Pleurotus ostreatus PLEOSDRAFT_1060369 – Carboxylic ester hydrolase [A0A067NXE9]

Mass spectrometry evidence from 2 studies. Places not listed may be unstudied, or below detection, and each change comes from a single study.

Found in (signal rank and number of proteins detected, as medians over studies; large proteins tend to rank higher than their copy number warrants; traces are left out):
  cultured cells	#1200 of 3500 (2 studies, 860 to 1500)

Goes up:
  Pleurotus ostreatus mycelium grown in submerged culture | 70% glucose/30% xylose vs glucose only as carbon source | 1.7× (n=2)

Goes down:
  Pleurotus ostreatus mycelium grown in submerged culture | xylose only vs glucose only as carbon source | 4.3× (n=2)